== Prps2 (Ribose-phosphate pyrophosphokinase 2) in Rattus norvegicus ==

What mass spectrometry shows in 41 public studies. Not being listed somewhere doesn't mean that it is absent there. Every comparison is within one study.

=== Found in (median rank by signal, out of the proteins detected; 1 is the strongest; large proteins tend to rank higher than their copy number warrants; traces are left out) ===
INS-1E cells: #290 of 10000 (1 study)
ovary: #260 of 2400 (1 study)
INS-1 832/13 cells: #520 of 3200 (1 study)
NR8383 cells: #840 of 6000 (1 study)
cardiac fibroblasts: #600 of 2800 (1 study)
cerebral cortex: #970 of 3900 (1 study)
thymus: #990 of 3800 (1 study)
cardiomyocytes: #890 of 3000 (1 study)
astrocytes: #470 of 780 (1 study)
skeletal muscle: #1100 of 3400 (1 study)
kidney: #1400 of 5100 (5 studies, 830 to 1700)
PC12 cells: #1200 of 3600 (3 studies, 340 to 1600)
heart primordium: #1800 of 7200 (1 study)
INS-1 cells: #1500 of 5000 (1 study)
cultured neuronal cells: #1800 of 6300 (1 study)
trigeminal ganglion: #1700 of 4800 (1 study)
lung: #2200 of 7600 (2 studies, 940 to 3400)
spinal cord: #1900 of 5500 (4 studies, 96 to 4100)
kidney tubules: #2100 of 5900 (1 study)
spleen: #1400 of 2600 (1 study)
liver: #2500 of 5600 (2 studies, 2400 to 2600)
brain: #2600 of 5700 (2 studies, 2000 to 3200)
R28 cells: #2300 of 4200 (1 study)
lateral septum: #2200 of 3800 (1 study)
neurointermediate lobe of pituitary: #3300 of 7400 (2 studies, 2600 to 3900)
primitive heart tube: #3300 of 7100 (1 study)
hippocampus: #3100 of 5600 (5 studies, 1000 to 3900)
bone marrow mesenchymal stromal cells: #3800 of 7300 (1 study)
medial amygdala: #3100 of 4500 (1 study)

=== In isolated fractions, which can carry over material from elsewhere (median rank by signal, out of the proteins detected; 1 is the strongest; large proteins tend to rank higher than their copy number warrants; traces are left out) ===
INS-1E cells, cytoplasm: #84 of 6800 (1 study)
PC12 cells, culture medium: #540 of 1900 (1 study)
INS-1E cells, nucleus: #1300 of 9300 (1 study)
INS-1E cells, membranes: #1300 of 9300 (1 study)

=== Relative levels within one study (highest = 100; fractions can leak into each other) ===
tumor cell spheroids 100, angiotumoroids 61, microvascular fragment spheroids 47
fractions of INS-1E cells: cytoplasm 100, whole 24, nucleus 7, membranes 4

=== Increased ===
liver microsomal fraction of adult male Wistar rats | morphine (10 mg/kg daily, 10 days) vs saline control | 1.7× (n=3)

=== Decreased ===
angiotumoroids of primary rat breast tumor cells co-cultured with adipose-derived microvascular fragments in low-attachment culture vs spheroids of primary rat breast tumor cells grown in low-attachment culture | angiotumoroid (tumor cells plus microvascular fragments) vs tumor cell spheroid | 1.7× (n=4)

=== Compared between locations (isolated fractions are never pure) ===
Rattus norvegicus | cardiac fibroblasts vs cardiomyocytes | 2.7× higher (n=3)
Rattus norvegicus INS-1E cells | cytoplasm vs total lysate | 2.8× higher (n=3)
Rattus norvegicus INS-1E cells | membrane fraction vs total lysate | 6.8× lower (n=3)
Rattus norvegicus INS-1E cells | nucleus vs total lysate | 3.8× lower (n=3)
Rattus norvegicus | kidney vs lung | 3.5× higher (n=8, technical repeats)
Rattus norvegicus | kidney vs liver | quantified only in kidney (n=3)
Rattus norvegicus | tubules vs glomeruli, after ex vivo perifusion | 13× higher (n=3)
Rattus norvegicus | lung vs kidney | 1.6× lower (n=4)
Rattus norvegicus | leg muscle vs kidney | 1.7× lower (n=4)